CAP2 (Adenylyl cyclase-associated protein), Chlorocebus sabaeus

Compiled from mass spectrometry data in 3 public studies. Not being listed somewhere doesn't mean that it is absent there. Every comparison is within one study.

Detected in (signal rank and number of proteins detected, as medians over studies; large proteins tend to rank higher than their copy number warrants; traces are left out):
- COS-7 cells	no. 2700 of 7900 (1 study)
- Vero E6 cells (Chlorocebus sabaeus with Severe acute respiratory syndrome coronavirus 2)	no. 2400 of 5300 (2 studies, 2400 to 2500)
- Vero E6 cells	no. 3100 of 6100 (1 study)